== Kryptolebias marmoratus XP_017276665.1, 10 kDa heat shock protein, mitochondrial isoform X2 ==

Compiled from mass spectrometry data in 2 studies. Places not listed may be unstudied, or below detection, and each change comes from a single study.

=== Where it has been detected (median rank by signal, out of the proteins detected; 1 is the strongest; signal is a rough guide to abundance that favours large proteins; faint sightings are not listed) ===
gonad	no. 72 of 370 (1 study)
liver	no. 110 of 800 (1 study)
forebrain	no. 160 of 1200 (1 study)
brain	no. 140 of 810 (1 study)